Title: Oryza sativa Mitochondrial pyruvate carrier (Os08g0344300)

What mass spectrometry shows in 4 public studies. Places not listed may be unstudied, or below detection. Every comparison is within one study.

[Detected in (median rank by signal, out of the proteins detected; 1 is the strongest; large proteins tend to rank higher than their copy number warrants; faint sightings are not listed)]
- shoot (Oryza sativa with Rhizoctonia solani) — #1400 of 4300 (1 study)
- shoot — #1500 of 4300 (1 study)
- seedling — #1700 of 4200 (1 study)
- leaf — #4100 of 8900 (2 studies, 3800 to 4300)